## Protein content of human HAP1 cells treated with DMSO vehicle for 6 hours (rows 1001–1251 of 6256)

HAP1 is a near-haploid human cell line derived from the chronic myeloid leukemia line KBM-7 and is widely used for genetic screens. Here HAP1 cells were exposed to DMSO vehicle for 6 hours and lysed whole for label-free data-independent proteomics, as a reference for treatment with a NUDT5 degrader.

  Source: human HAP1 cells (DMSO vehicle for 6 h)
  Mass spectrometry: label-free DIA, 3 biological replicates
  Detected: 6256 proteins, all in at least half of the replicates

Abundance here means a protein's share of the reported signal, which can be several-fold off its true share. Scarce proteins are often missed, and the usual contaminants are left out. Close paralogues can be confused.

DNA mismatch repair protein Msh6 (MSH6) [P52701]: 160 ppm; COP9 signalosome complex subunit 6 (COPS6) [Q7L5N1]: 160 ppm; Heterogeneous nuclear ribonucleoprotein H2 (HNRNPH2) [P55795]: 160 ppm; SNW domain-containing protein 1 (SNW1) [Q13573]: 160 ppm; AP-2 complex subunit beta (AP2B1) [P63010]: 160 ppm; Sideroflexin-1 (SFXN1) [Q9H9B4]: 160 ppm; Peptidyl-prolyl cis-trans isomerase FKBP2 (FKBP2) [P26885]: 160 ppm; BAG family molecular chaperone regulator 2 (BAG2) [O95816]: 160 ppm; COP9 signalosome complex subunit 8 (COPS8) [Q99627]: 160 ppm; Structural maintenance of chromosomes protein 4 (SMC4) [Q9NTJ3]: 160 ppm; Mitochondrial 2-oxoglutarate/malate carrier protein (SLC25A11) [Q02978]: 160 ppm; Sodium-coupled neutral amino acid transporter 5 (SLC38A5) [Q8WUX1]: 160 ppm; U5 small nuclear ribonucleoprotein 40 kDa protein (SNRNP40) [Q96DI7]: 160 ppm; Glycogenin-1 (GYG1) [P46976]: 160 ppm; Cytochrome c oxidase subunit 5A, mitochondrial (COX5A) [P20674]: 160 ppm; Exosome complex component RRP4 (EXOSC2) [Q13868]: 160 ppm; Tricarboxylate transport protein, mitochondrial (SLC25A1) [P53007]: 160 ppm; GTPase KRas (KRAS) [P01116]: 160 ppm; Cathepsin B (CTSB) [P07858]: 160 ppm; Polyadenylate-binding protein-interacting protein 1 (PAIP1) [Q9H074]: 160 ppm; NADH dehydrogenase [ubiquinone] 1 beta subcomplex subunit 10 (NDUFB10) [O96000]: 160 ppm; NADH dehydrogenase [ubiquinone] 1 alpha subcomplex subunit 2 (NDUFA2) [O43678]: 160 ppm; Actin-related protein 2/3 complex subunit 5 (ARPC5) [O15511]: 160 ppm; Ras-related protein Rab-10 (RAB10) [P61026]: 160 ppm; Cytochrome b-c1 complex subunit 7 (UQCRB) [P14927]: 160 ppm; Delta(24)-sterol reductase (DHCR24) [Q15392]: 160 ppm.
Mitochondrial proton/calcium exchanger protein (LETM1) [O95202]: 160 ppm; Eukaryotic translation initiation factor 3 subunit M (EIF3M) [Q7L2H7]: 160 ppm; DnaJ homolog subfamily A member 2 (DNAJA2) [O60884]: 160 ppm; Protein kinase C and casein kinase substrate in neurons protein 3 (PACSIN3) [Q9UKS6]: 160 ppm; Methionine adenosyltransferase 2 subunit beta (MAT2B) [Q9NZL9]: 160 ppm; Parathymosin (PTMS) [P20962]: 160 ppm; ADP-ribosylation factor-like protein 8B (ARL8B) [Q9NVJ2]: 160 ppm; Zinc finger CCCH-type antiviral protein 1-like (ZC3HAV1L) [Q96H79]: 160 ppm; PEST proteolytic signal-containing nuclear protein (PCNP) [Q8WW12]: 160 ppm; 28S rRNA (cytosine(4447)-C(5))-methyltransferase (NOP2) [P46087]: 160 ppm; Ubiquitin carboxyl-terminal hydrolase 5 (USP5) [P45974]: 160 ppm; ATP-binding cassette sub-family F member 1 (ABCF1) [Q8NE71]: 160 ppm; Serine/threonine-protein kinase RIO1 (RIOK1) [Q9BRS2]: 160 ppm; Cytoplasmic dynein 1 light intermediate chain 1 (DYNC1LI1) [Q9Y6G9]: 160 ppm; Tubulin-folding cofactor B (TBCB) [Q99426]: 160 ppm; NADH-ubiquinone oxidoreductase 75 kDa subunit, mitochondrial (NDUFS1) [P28331]: 160 ppm; Ataxin-2-like protein (ATXN2L) [Q8WWM7]: 160 ppm; Isochorismatase domain-containing protein 1 (ISOC1) [Q96CN7]: 160 ppm; 26S proteasome non-ATPase regulatory subunit 7 (PSMD7) [P51665]: 160 ppm; SWI/SNF complex subunit SMARCC1 (SMARCC1) [Q92922]: 160 ppm; WD repeat-containing protein 18 (WDR18) [Q9BV38]: 160 ppm; NADH dehydrogenase [ubiquinone] 1 alpha subcomplex subunit 13 (NDUFA13) [Q9P0J0]: 160 ppm; Casein kinase II subunit beta (CSNK2B) [P67870]: 160 ppm; Periodic tryptophan protein 2 homolog (PWP2) [Q15269]: 160 ppm; ATP-dependent DNA helicase Q1 (RECQL) [P46063]: 150 ppm; Density-regulated protein (DENR) [O43583]: 150 ppm.
Ras-related protein Rab-21 (RAB21) [Q9UL25]: 150 ppm; Cofilin-2 (CFL2) [Q9Y281]: 150 ppm; AP-2 complex subunit mu (AP2M1) [Q96CW1]: 150 ppm; Vacuolar protein sorting-associated protein 4A (VPS4A) [Q9UN37]: 150 ppm; KH domain-containing RNA-binding protein QKI (QKI) [Q96PU8]: 150 ppm; Cell cycle and apoptosis regulator protein 2 (CCAR2) [Q8N163]: 150 ppm; Membrane-associated progesterone receptor component 2 (PGRMC2) [O15173]: 150 ppm; Ran GTPase-activating protein 1 (RANGAP1) [P46060]: 150 ppm; L-xylulose reductase (DCXR) [Q7Z4W1]: 150 ppm; Annexin A7 (ANXA7) [P20073]: 150 ppm; DnaJ homolog subfamily C member 9 (DNAJC9) [Q8WXX5]: 150 ppm; Pre-mRNA-processing factor 6 (PRPF6) [O94906]: 150 ppm; Ribosome biogenesis protein BRX1 homolog (BRIX1) [Q8TDN6]: 150 ppm; Nucleoporin SEH1 (SEH1L) [Q96EE3]: 150 ppm; Heterogeneous nuclear ribonucleoprotein U-like protein 1 (HNRNPUL1) [Q9BUJ2]: 150 ppm; Chloride intracellular channel protein 4 (CLIC4) [Q9Y696]: 150 ppm; Serine/arginine-rich splicing factor 5 (SRSF5) [Q13243]: 150 ppm; Lipopolysaccharide-responsive and beige-like anchor protein (LRBA) [P50851]: 150 ppm; Coatomer subunit gamma-1 (COPG1/COPG2) [Q9Y678]: 150 ppm; Alpha-aminoadipic semialdehyde dehydrogenase (ALDH7A1) [P49419]: 150 ppm; Adipocyte plasma membrane-associated protein (APMAP) [Q9HDC9]: 150 ppm; SWI/SNF-related matrix-associated actin-dependent regulator of chromatin subfamily A member 4 (SMARCA4/SMARCA2) [P51532]: 150 ppm; TATA-binding protein-associated factor 2N (TAF15) [Q92804]: 150 ppm; V-type proton ATPase subunit E 2 (ATP6V1E2/ATP6V1E1) [Q96A05]: 150 ppm; Monofunctional C1-tetrahydrofolate synthase, mitochondrial (MTHFD1L) [Q6UB35]: 150 ppm; Peptidyl-prolyl cis-trans isomerase H (PPIH) [O43447]: 150 ppm.
Stearoyl-CoA desaturase (SCD) [O00767]: 150 ppm; Histone acetyltransferase type B catalytic subunit (HAT1) [O14929]: 150 ppm; Galectin-3-binding protein (LGALS3BP) [Q08380]: 150 ppm; Peptidyl-prolyl cis-trans isomerase-like 1 (PPIL1) [Q9Y3C6]: 150 ppm; Proteasome assembly chaperone 1 (PSMG1) [O95456]: 150 ppm; DnaJ homolog subfamily C member 8 (DNAJC8) [O75937]: 150 ppm; Integrin-linked kinase-associated serine/threonine phosphatase 2C (ILKAP) [Q9H0C8]: 150 ppm; DNA (cytosine-5)-methyltransferase 1 (DNMT1) [P26358]: 150 ppm; 6-phosphogluconolactonase (PGLS) [O95336]: 150 ppm; Proteasome activator complex subunit 2 (PSME2) [Q9UL46]: 150 ppm; Phosphopentomutase (PGM2) [Q96G03]: 150 ppm; Ras-related protein Ral-A (RALA) [P11233]: 150 ppm; GRIP1-associated protein 1 (GRIPAP1) [Q4V328]: 150 ppm; Isocitrate dehydrogenase [NAD] subunit beta, mitochondrial (IDH3B) [O43837]: 150 ppm; Calpain-1 catalytic subunit (CAPN1) [P07384]: 150 ppm; Hexokinase-1 (HK1) [P19367]: 150 ppm; Heterochromatin protein 1-binding protein 3 (HP1BP3) [Q5SSJ5]: 150 ppm; OCIA domain-containing protein 1 (OCIAD1) [Q9NX40]: 150 ppm; Ras-related protein Rab-18 (RAB18) [Q9NP72]: 150 ppm; Coronin-1B (CORO1B) [Q9BR76]: 150 ppm; Protein kish-A (TMEM167A) [Q8TBQ9]: 150 ppm; LIM and SH3 domain protein 1 (LASP1) [Q14847]: 150 ppm; Pyrroline-5-carboxylate reductase 1, mitochondrial (PYCR1) [P32322]: 150 ppm; Platelet-activating factor acetylhydrolase IB subunit beta (PAFAH1B1) [P43034]: 150 ppm; Developmentally-regulated GTP-binding protein 1 (DRG1) [Q9Y295]: 150 ppm; Signal recognition particle subunit SRP68 (SRP68) [Q9UHB9]: 150 ppm.
GTP-binding protein Rheb (RHEB) [Q15382]: 150 ppm; Glyoxylate reductase/hydroxypyruvate reductase (GRHPR) [Q9UBQ7]: 150 ppm; Selenoprotein H (SELENOH) [Q8IZQ5]: 150 ppm; Insulin-degrading enzyme (IDE) [P14735]: 150 ppm; BolA-like protein 2 (BOLA2) [Q9H3K6]: 150 ppm; 7-dehydrocholesterol reductase (DHCR7) [Q9UBM7]: 150 ppm; Prolyl endopeptidase (PREP) [P48147]: 150 ppm; Condensin complex subunit 1 (NCAPD2) [Q15021]: 150 ppm; Acireductone dioxygenase (ADI1) [Q9BV57]: 150 ppm; Guanine nucleotide-binding protein G(I)/G(S)/G(T) subunit beta-2 (GNB2) [P62879]: 150 ppm; Mitochondrial import receptor subunit TOM7 homolog (TOMM7) [Q9P0U1]: 150 ppm; RNA-binding protein 12 (RBM12) [Q9NTZ6]: 150 ppm; Delta(3,5)-Delta(2,4)-dienoyl-CoA isomerase, mitochondrial (ECH1) [Q13011]: 150 ppm; NEDD8-activating enzyme E1 catalytic subunit (UBA3) [Q8TBC4]: 150 ppm; PRA1 family protein 3 (ARL6IP5) [O75915]: 150 ppm; Elongation factor Ts, mitochondrial (TSFM) [P43897]: 150 ppm; Gamma-aminobutyric acid receptor-associated protein-like 2 (GABARAPL2) [P60520]: 150 ppm; Tyrosine-protein kinase Yes (YES1/SRC/FYN) [P07947]: 150 ppm; ATP synthase F(0) complex subunit j, mitochondrial (ATP5MJ) [P56378]: 150 ppm; UDP-N-acetylglucosamine--peptide N-acetylglucosaminyltransferase 110 kDa subunit (OGT) [O15294]: 150 ppm; RNA cytosine C(5)-methyltransferase NSUN2 (NSUN2) [Q08J23]: 140 ppm; Pre-mRNA-processing factor 40 homolog A (PRPF40A) [O75400]: 140 ppm; Probable ATP-dependent RNA helicase DDX46 (DDX46) [Q7L014]: 140 ppm; E3 ubiquitin-protein ligase UBR5 (UBR5) [O95071]: 140 ppm; Dihydropyrimidinase-related protein 1 (CRMP1) [Q14194]: 140 ppm; Transcriptional repressor p66-alpha (GATAD2A) [Q86YP4]: 140 ppm.
Programmed cell death protein 10 (PDCD10) [Q9BUL8]: 140 ppm; Probable rRNA-processing protein EBP2 (EBNA1BP2) [Q99848]: 140 ppm; Host cell factor 1 (HCFC1) [P51610]: 140 ppm; Catalase (CAT) [P04040]: 140 ppm; Succinate--CoA ligase [ADP/GDP-forming] subunit alpha, mitochondrial (SUCLG1) [P53597]: 140 ppm; Hsp70-binding protein 1 (HSPBP1) [Q9NZL4]: 140 ppm; Histone H1.3 (H1-3) [P16402]: 140 ppm; Isocitrate dehydrogenase [NAD] subunit gamma, mitochondrial (IDH3G) [P51553]: 140 ppm; Large ribosomal subunit protein bL12m (MRPL12) [P52815]: 140 ppm; ADP-ribosylation factor-like protein 2 (ARL2) [P36404]: 140 ppm; Coronin-1C (CORO1C) [Q9ULV4]: 140 ppm; Nucleoporin Nup43 (NUP43) [Q8NFH3]: 140 ppm; Nucleoplasmin-3 (NPM3) [O75607]: 140 ppm; ATP-dependent RNA helicase DDX54 (DDX54) [Q8TDD1]: 140 ppm; Zinc finger CCCH domain-containing protein 15 (ZC3H15) [Q8WU90]: 140 ppm; TIP41-like protein (TIPRL) [O75663]: 140 ppm; Cleavage and polyadenylation specificity factor subunit 6 (CPSF6) [Q16630]: 140 ppm; Cytochrome c oxidase subunit 5B, mitochondrial (COX5B) [P10606]: 140 ppm; tRNA (guanine-N(7)-)-methyltransferase non-catalytic subunit WDR4 (WDR4) [P57081]: 140 ppm; Dihydrofolate reductase (DHFR) [P00374]: 140 ppm; 5'-nucleotidase domain-containing protein 1 (NT5DC1) [Q5TFE4]: 140 ppm; HEAT repeat-containing protein 1 (HEATR1) [Q9H583]: 140 ppm; ATP-dependent RNA helicase DDX42 (DDX42) [Q86XP3]: 140 ppm; Barrier-to-autointegration factor (BANF1) [O75531]: 140 ppm; Exportin-T (XPOT) [O43592]: 140 ppm; Tumor protein D52 (TPD52) [P55327]: 140 ppm.
NADH dehydrogenase [ubiquinone] iron-sulfur protein 2, mitochondrial (NDUFS2) [O75306]: 140 ppm; 2-oxoglutarate dehydrogenase complex component E1 (OGDH) [Q02218]: 140 ppm; Signal recognition particle receptor subunit beta (SRPRB) [Q9Y5M8]: 140 ppm; FAS-associated factor 2 (FAF2) [Q96CS3]: 140 ppm; G2/mitotic-specific cyclin-B1 (CCNB1) [P14635]: 140 ppm; 4-trimethylaminobutyraldehyde dehydrogenase (ALDH9A1) [P49189]: 140 ppm; Inosine triphosphate pyrophosphatase (ITPA) [Q9BY32]: 140 ppm; Transcription elongation regulator 1 (TCERG1) [O14776]: 140 ppm; CDGSH iron-sulfur domain-containing protein 2 (CISD2) [Q8N5K1]: 140 ppm; Isoleucine--tRNA ligase, mitochondrial (IARS2) [Q9NSE4]: 140 ppm; Aspartate--tRNA ligase, mitochondrial (DARS2) [Q6PI48]: 140 ppm; Phosphoribosyl pyrophosphate synthase-associated protein 2 (PRPSAP2) [O60256]: 140 ppm; Exosome RNA helicase MTR4 (MTREX) [P42285]: 140 ppm; General vesicular transport factor p115 (USO1) [O60763]: 140 ppm; WD repeat-containing protein 82 (WDR82) [Q6UXN9]: 140 ppm; Lysosome-associated membrane glycoprotein 1 (LAMP1) [P11279]: 140 ppm; Thyroid hormone receptor-associated protein 3 (THRAP3) [Q9Y2W1]: 140 ppm; Importin subunit alpha-7 (KPNA6) [O60684]: 140 ppm; Succinate dehydrogenase [ubiquinone] flavoprotein subunit, mitochondrial (SDHA) [P31040]: 140 ppm; Ribonucleoside-diphosphate reductase subunit M2 (RRM2) [P31350]: 140 ppm; U3 small nucleolar RNA-interacting protein 2 (RRP9) [O43818]: 140 ppm; UDP-glucose 6-dehydrogenase (UGDH) [O60701]: 140 ppm; Pre-rRNA-processing protein TSR1 homolog (TSR1) [Q2NL82]: 140 ppm; Integrin beta-1 (ITGB1) [P05556]: 140 ppm; Mitochondrial import inner membrane translocase subunit Tim13 (TIMM13) [Q9Y5L4]: 140 ppm; Thioredoxin reductase 1, cytoplasmic (TXNRD1) [Q16881]: 140 ppm.
U4/U6.U5 tri-snRNP-associated protein 1 (SART1) [O43290]: 140 ppm; Ribosome biogenesis protein BOP1 (BOP1) [Q14137]: 140 ppm; Pinin (PNN) [Q9H307]: 140 ppm; Guanine nucleotide-binding protein-like 3 (GNL3) [Q9BVP2]: 140 ppm; Electrogenic aspartate/glutamate antiporter SLC25A13, mitochondrial (SLC25A13) [Q9UJS0]: 140 ppm; Cell division cycle protein 20 homolog (CDC20) [Q12834]: 140 ppm; Transportin-3 (TNPO3) [Q9Y5L0]: 140 ppm; Ubiquitin domain-containing protein UBFD1 (UBFD1) [O14562]: 140 ppm; Kanadaptin (SLC4A1AP) [Q9BWU0]: 140 ppm; Elongin-C (ELOC) [Q15369]: 140 ppm; Glycerol-3-phosphate dehydrogenase, mitochondrial (GPD2) [P43304]: 140 ppm; Isocitrate dehydrogenase [NADP], mitochondrial (IDH2) [P48735]: 140 ppm; Coatomer subunit zeta-1 (COPZ1) [P61923]: 140 ppm; Signal transducer and activator of transcription 6 (STAT6) [P42226]: 140 ppm; COP9 signalosome complex subunit 1 (GPS1) [Q13098]: 140 ppm; Periphilin-1 (PPHLN1) [Q8NEY8]: 140 ppm; Protein transport protein Sec23A (SEC23A) [Q15436]: 140 ppm; CCHC-type zinc finger nucleic acid binding protein (CNBP) [P62633]: 130 ppm; ADP-ribosylation factor 6 (ARF6) [P62330]: 130 ppm; Luc7-like protein 3 (LUC7L3) [O95232]: 130 ppm; Zinc transporter ZIP10 (SLC39A10) [Q9ULF5]: 130 ppm; DnaJ homolog subfamily B member 1 (DNAJB1) [P25685]: 130 ppm; Kinesin-like protein KIF2A (KIF2A) [O00139]: 130 ppm; H/ACA ribonucleoprotein complex subunit 2 (NHP2) [Q9NX24]: 130 ppm; Tropomyosin beta chain (TPM2) [P07951]: 130 ppm; Recombining binding protein suppressor of hairless-like protein (RBPJL/RBPJ) [Q9UBG7]: 130 ppm.
E3 ubiquitin-protein ligase CHIP (STUB1) [Q9UNE7]: 130 ppm; Nuclear pore complex protein Nup50 (NUP50) [Q9UKX7]: 130 ppm; Nuclear cap-binding protein subunit 2 (NCBP2) [P52298]: 130 ppm; Uridine 5'-monophosphate synthase (UMPS) [P11172]: 130 ppm; Chromobox protein homolog 1 (CBX1) [P83916]: 130 ppm; Nuclear pore complex protein Nup133 (NUP133) [Q8WUM0]: 130 ppm; U2 small nuclear ribonucleoprotein B'' (SNRPB2) [P08579]: 130 ppm; Lymphoid-specific helicase (HELLS) [Q9NRZ9]: 130 ppm; Protein phosphatase 1 regulatory subunit 7 (PPP1R7) [Q15435]: 130 ppm; Ras GTPase-activating protein-binding protein 2 (G3BP2) [Q9UN86]: 130 ppm; Structural maintenance of chromosomes protein 2 (SMC2) [O95347]: 130 ppm; U4/U6 small nuclear ribonucleoprotein Prp4 (PRPF4) [O43172]: 130 ppm; Acylglycerol kinase, mitochondrial (AGK) [Q53H12]: 130 ppm; Core-binding factor subunit beta (CBFB) [Q13951]: 130 ppm; COP9 signalosome complex subunit 4 (COPS4) [Q9BT78]: 130 ppm; Cleavage and polyadenylation specificity factor subunit 7 (CPSF7) [Q8N684]: 130 ppm; A-kinase anchor protein 1, mitochondrial (AKAP1) [Q92667]: 130 ppm; Polyribonucleotide nucleotidyltransferase 1, mitochondrial (PNPT1) [Q8TCS8]: 130 ppm; Calponin-2 (CNN2) [Q99439]: 130 ppm; Aldehyde dehydrogenase X, mitochondrial (ALDH1B1) [P30837]: 130 ppm; Caldesmon (CALD1) [Q05682]: 130 ppm; BRCA2 and CDKN1A-interacting protein (BCCIP) [Q9P287]: 130 ppm; Estradiol 17-beta-dehydrogenase 11 (HSD17B11) [Q8NBQ5]: 130 ppm; Inositol-3-phosphate synthase 1 (ISYNA1) [Q9NPH2]: 130 ppm; Dr1-associated corepressor (DRAP1) [Q14919]: 130 ppm; Dynamin-3 (DNM3) [Q9UQ16]: 130 ppm.
ATP-dependent clpX-like chaperone, mitochondrial (CLPX) [O76031]: 130 ppm; DNA-directed RNA polymerase II subunit RPB1 (POLR2A) [P24928]: 130 ppm; Tyrosine-protein kinase BAZ1B (BAZ1B) [Q9UIG0]: 130 ppm; Protein SEC13 homolog (SEC13) [P55735]: 130 ppm; Focal adhesion kinase 1 (PTK2) [Q05397]: 130 ppm; Fatty acid CoA ligase Acsl3 (ACSL3) [O95573]: 130 ppm; Proteasomal ubiquitin receptor ADRM1 (ADRM1) [Q16186]: 130 ppm; Structural maintenance of chromosomes protein 1A (SMC1A) [Q14683]: 130 ppm; tRNA methyltransferase 10 homolog C (TRMT10C) [Q7L0Y3]: 130 ppm; Protein 4.1 (EPB41/EPB41L3/EPB41L1) [P11171]: 130 ppm; Calcium load-activated calcium channel (TMCO1) [Q9UM00]: 130 ppm; WD repeat-containing protein 3 (WDR3) [Q9UNX4]: 130 ppm; Tubulin beta-2A chain (TUBB2A) [Q13885]: 130 ppm; Ubiquitin-associated protein 2-like (UBAP2L) [Q14157]: 130 ppm; Sorting and assembly machinery component 50 homolog (SAMM50) [Q9Y512]: 130 ppm; Radixin (RDX) [P35241]: 130 ppm; Beta-catenin-like protein 1 (CTNNBL1) [Q8WYA6]: 130 ppm.